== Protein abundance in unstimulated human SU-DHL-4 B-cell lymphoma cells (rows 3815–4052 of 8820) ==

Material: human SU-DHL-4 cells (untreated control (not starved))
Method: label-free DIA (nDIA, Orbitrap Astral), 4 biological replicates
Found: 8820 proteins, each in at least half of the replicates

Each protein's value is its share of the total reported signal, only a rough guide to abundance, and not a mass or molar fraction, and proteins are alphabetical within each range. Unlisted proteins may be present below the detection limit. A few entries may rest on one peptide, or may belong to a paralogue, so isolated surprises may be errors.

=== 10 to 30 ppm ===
gene name	name
ABI3	ABI gene family member 3
ACTR1B	Beta-centractin
ACY1	Aminoacylase-1
ADAM17	Disintegrin and metalloproteinase domain-containing protein 17
AFF4	AF4/FMR2 family member 4
AGO2	Protein argonaute-2
AGPAT5	1-acyl-sn-glycerol-3-phosphate acyltransferase epsilon
AK6	Adenylate kinase isoenzyme 6
AKAP8L	A-kinase anchor protein 8-like
ALDH1B1	Aldehyde dehydrogenase X, mitochondrial
AP1G2	AP-1 complex subunit gamma-like 2
ARAF	Serine/threonine-protein kinase A-Raf
ASDURF	ASNSD1 upstream open reading frame protein
ASF1A	Histone chaperone ASF1A
ATCAY	Caytaxin
ATF7IP	Activating transcription factor 7-interacting protein 1
ATP6AP2	Renin receptor
ATP6V0D2	V-type proton ATPase subunit d 2
ATRX	Transcriptional regulator ATRX
ATXN7L3B	Ataxin-7-like protein 3B
BCL2	Apoptosis regulator Bcl-2
BCL7B	B-cell CLL/lymphoma 7 protein family member B
BLNK	B-cell linker protein
BPGM	Bisphosphoglycerate mutase
BST2	Bone marrow stromal antigen 2
C12orf57	Protein C10
C19orf53	Leydig cell tumor 10 kDa protein homolog
CASP6	Caspase-6
CBR4	3-oxoacyl-[acyl-carrier-protein] reductase
CDK7	Cyclin-dependent kinase 7
CELF2	CUGBP Elav-like family member 2
CEP131	Centrosomal protein of 131 kDa
CETN2	Centrin-2
CFL2	Cofilin-2
CIT	Citron Rho-interacting kinase
CNOT6	CCR4-NOT transcription complex subunit 6
CNPY3	Protein canopy homolog 3
COA3	Cytochrome c oxidase assembly factor 3 homolog, mitochondrial
COG1	Conserved oligomeric Golgi complex subunit 1
COG3	Conserved oligomeric Golgi complex subunit 3
COG5	Conserved oligomeric Golgi complex subunit 5
COMMD3	COMM domain-containing protein 3
COMMD5	COMM domain-containing protein 5
COMMD7	COMM domain-containing protein 7
COMMD9	COMM domain-containing protein 9
COPS7A	COP9 signalosome complex subunit 7a
COX20	Cytochrome c oxidase assembly protein COX20, mitochondrial
COX7A2L	Cytochrome c oxidase subunit 7A2-like, mitochondrial
CWC27	Spliceosome-associated protein CWC27 homolog
DCAF16	DDB1- and CUL4-associated factor 16
DCP1A	mRNA-decapping enzyme 1A
DCTN6	Dynactin subunit 6
DEF6	Differentially expressed in FDCP 6 homolog
DENND1C	DENN domain-containing protein 1C
DENND4A	C-myc promoter-binding protein
DHODH	Dihydroorotate dehydrogenase (quinone), mitochondrial
DIAPH2	Protein diaphanous homolog 2
DMXL2	DmX-like protein 2
DNAJC17	DnaJ homolog subfamily C member 17
DOCK6	Dedicator of cytokinesis protein 6
DOHH	Deoxyhypusine hydroxylase
DPH1	2-(3-amino-3-carboxypropyl)histidine synthase subunit 1
DUS3L	tRNA-dihydrouridine(47) synthase [NAD(P)(+)]-like
EBF3	Transcription factor COE3
EGLN1	Egl nine homolog 1
EIF2D	Eukaryotic translation initiation factor 2D
EMC4	ER membrane protein complex subunit 4
EPHA7	Ephrin type-A receptor 7
EPN1	Epsin-1
ESRP2	Epithelial splicing regulatory protein 2
ETHE1	Persulfide dioxygenase ETHE1, mitochondrial
EXOC6	Exocyst complex component 6
EXOC8	Exocyst complex component 8
FAM210A	Protein FAM210A
FASTKD5	FAST kinase domain-containing protein 5, mitochondrial
FHIP2A	FHF complex subunit HOOK interacting protein 2A
FMR1	Fragile X messenger ribonucleoprotein 1
FNBP4	Formin-binding protein 4
GAK	Cyclin-G-associated kinase
GATB	Glutamyl-tRNA(Gln) amidotransferase subunit B, mitochondrial
GBP2	Guanylate-binding protein 2
GEMIN7	Gem-associated protein 7
GINS1	DNA replication complex GINS protein PSF1
GLB1	Beta-galactosidase
GMPPA	Mannose-1-phosphate guanylyltransferase regulatory subunit alpha
GNPDA2	Glucosamine-6-phosphate deaminase 2
GOLIM4	Golgi integral membrane protein 4
GOLM2	Protein GOLM2
GOPC	Golgi-associated PDZ and coiled-coil motif-containing protein
GPAA1	GPI-anchor transamidase component GPAA1
GPAT4	Glycerol-3-phosphate acyltransferase 4
GPATCH4	G patch domain-containing protein 4
GPX7	Glutathione peroxidase 7
GTF2E2	Transcription initiation factor IIE subunit beta
H1-1	Histone H1.1
HACL1	2-hydroxyacyl-CoA lyase 1
HAUS6	HAUS augmin-like complex subunit 6
HCFC2	Host cell factor 2
HECTD3	E3 ubiquitin-protein ligase HECTD3
HERC2	E3 ubiquitin-protein ligase HERC2
HMMR	Hyaluronan mediated motility receptor
HTATIP2	Protein HTATIP2
ICAM1	Intercellular adhesion molecule 1
IFI30	Gamma-interferon-inducible lysosomal thiol reductase
IKZF1	DNA-binding protein Ikaros
INTS10	Integrator complex subunit 10
INTS14	Integrator complex subunit 14
INTS6	Integrator complex subunit 6
INTS8	Integrator complex subunit 8
JAGN1	Protein jagunal homolog 1
KBTBD8	Kelch repeat and BTB domain-containing protein 8
KTI12	Protein KTI12 homolog
KYAT1	Kynurenine--oxoglutarate transaminase 1
LENG8	Leukocyte receptor cluster member 8
LIN54	Protein lin-54 homolog
LYRM4	LYR motif-containing protein 4
MARCHF5	E3 ubiquitin-protein ligase MARCHF5
MAZ	Myc-associated zinc finger protein
MECR	Enoyl-[acyl-carrier-protein] reductase, mitochondrial
MFGE8	Lactadherin
MGAT2	Alpha-1,6-mannosyl-glycoprotein 2-beta-N-acetylglucosaminyltransferase
MGME1	Mitochondrial genome maintenance exonuclease 1
MIA3	Transport and Golgi organization protein 1 homolog
MIER1	Mesoderm induction early response protein 1
MINPP1	Multiple inositol polyphosphate phosphatase 1
MITF	Microphthalmia-associated transcription factor
MORF4L1	Mortality factor 4-like protein 1
MORF4L2	Mortality factor 4-like protein 2
MOSPD2	Motile sperm domain-containing protein 2
MRFAP1	MORF4 family-associated protein 1
MRPL51	Large ribosomal subunit protein mL51
MT-ATP8	ATP synthase F(0) complex subunit 8
MT-CYB	Cytochrome b
MTIF2	Translation initiation factor IF-2, mitochondrial
MYO19	Unconventional myosin-XIX
NAA16	N-alpha-acetyltransferase 16, NatA auxiliary subunit
NBAS	NBAS subunit of NRZ tethering complex
NCAPG2	Condensin-2 complex subunit G2
NCEH1	Neutral cholesterol ester hydrolase 1
NCOR1	Nuclear receptor corepressor 1
NEBL	Nebulette
NECAP1	Adaptin ear-binding coat-associated protein 1
NEDD1	Protein NEDD1
NEK7	Serine/threonine-protein kinase Nek7
NFATC2IP	NFATC2-interacting protein
NFIA	Nuclear factor 1 A-type
NGDN	Neuroguidin
NIBAN3	Protein Niban 3
NINJ2	Ninjurin-2
NOM1	Nucleolar MIF4G domain-containing protein 1
NR3C1	Glucocorticoid receptor
NSA2	Ribosome biogenesis protein NSA2 homolog
NUDT2	Bis(5'-nucleosyl)-tetraphosphatase [asymmetrical]
OR1L3	Olfactory receptor 1L3
ORC5	Origin recognition complex subunit 5
PCBP3	Poly(rC)-binding protein 3
PDCD2L	Programmed cell death protein 2-like
PEX5	Peroxisomal targeting signal 1 receptor
PHF14	PHD finger protein 14
PHF3	PHD finger protein 3
PIP5K1A	Phosphatidylinositol 4-phosphate 5-kinase type-1 alpha
PKN2	Serine/threonine-protein kinase N2
PLK1	Serine/threonine-protein kinase PLK1
PLOD3	Multifunctional procollagen lysine hydroxylase and glycosyltransferase LH3
PNISR	Arginine/serine-rich protein PNISR
POGLUT1	Protein O-glucosyltransferase 1
PPP1R2B	Protein phosphatase inhibitor 2 family member B
PPP4R2	Serine/threonine-protein phosphatase 4 regulatory subunit 2
PRKAR2B	cAMP-dependent protein kinase type II-beta regulatory subunit
PRUNE1	Exopolyphosphatase PRUNE1
PSMG3	Proteasome assembly chaperone 3
RABEPK	Rab9 effector protein with kelch motifs
RANBP10	Ran-binding protein 10
RASA2	Ras GTPase-activating protein 2
RASGRP2	RAS guanyl-releasing protein 2
REEP4	Receptor expression-enhancing protein 4
RIOX1	Ribosomal oxygenase 1
RIPK1	Receptor-interacting serine/threonine-protein kinase 1
RNASET2	Ribonuclease T2
RNF114	E3 ubiquitin-protein ligase RNF114
RNGTT	mRNA-capping enzyme
RPS6KA1	Ribosomal protein S6 kinase alpha-1
RPTOR	Regulatory-associated protein of mTOR
SBNO2	Protein strawberry notch homolog 2
SCAF8	SR-related and CTD-associated factor 8
SDAD1	Protein SDA1 homolog
SEC22A	Vesicle-trafficking protein SEC22a
SELENOT	Thioredoxin reductase-like selenoprotein T
SFXN3	Sideroflexin-3
SKA1	SKA complex subunit 1
SLAIN2	SLAIN motif-containing protein 2
SLC25A29	Mitochondrial basic amino acids transporter
SLIT1	Slit homolog 1 protein
SMARCD1	SWI/SNF-related matrix-associated actin-dependent regulator of chromatin subfamily D member 1
SMG1	Serine/threonine-protein kinase SMG1
SNX15	Sorting nexin-15
SORBS3	Vinexin
SPATS2	Spermatogenesis-associated serine-rich protein 2
SPG21	Maspardin
STX10	Syntaxin-10
SURF1	Surfeit locus protein 1
SYF2	Pre-mRNA-splicing factor SYF2
SYVN1	E3 ubiquitin-protein ligase synoviolin
SZRD1	SUZ RNA-binding domain-containing
TACC2	Transforming acidic coiled-coil-containing protein 2
TACC3	Transforming acidic coiled-coil-containing protein 3
TAF12	Transcription initiation factor TFIID subunit 12
TAF2	Transcription initiation factor TFIID subunit 2
TAOK1	Serine/threonine-protein kinase TAO1
TBC1D9	TBC1 domain family member 9
TELO2	Telomere length regulation protein TEL2 homolog
TFB2M	Dimethyladenosine transferase 2, mitochondrial
THG1L	Probable tRNA(His) guanylyltransferase
THOC7	THO complex subunit 7
TM9SF1	Transmembrane 9 superfamily member 1
TMEM106B	Transmembrane protein 106B
TMEM14C	Transmembrane protein 14C
TMEM179B	Transmembrane protein 179B
TMEM209	Transmembrane protein 209
TP53I3	Quinone oxidoreductase PIG3
TSC2	Tuberin
TSEN34	tRNA-splicing endonuclease subunit Sen34
TTI1	TELO2-interacting protein 1 homolog
UBE2L6	Ubiquitin/ISG15-conjugating enzyme E2 L6
UBR1	E3 ubiquitin-protein ligase UBR1
UBXN6	UBX domain-containing protein 6
UNC13D	Protein unc-13 homolog D
UQCC3	Ubiquinol-cytochrome-c reductase complex assembly factor 3
USP19	Ubiquitin carboxyl-terminal hydrolase 19
UTP25	U3 small nucleolar RNA-associated protein 25 homolog
WASF1	Actin-binding protein WASF1
WASHC4	WASH complex subunit 4
WNK3	Serine/threonine-protein kinase WNK3
YIPF3	Protein YIPF3
ZC3H18	Zinc finger CCCH domain-containing protein 18
ZDHHC13	Palmitoyltransferase ZDHHC13
ZMYM4	Zinc finger MYM-type protein 4
ZNG1A	Zinc-regulated GTPase metalloprotein activator 1A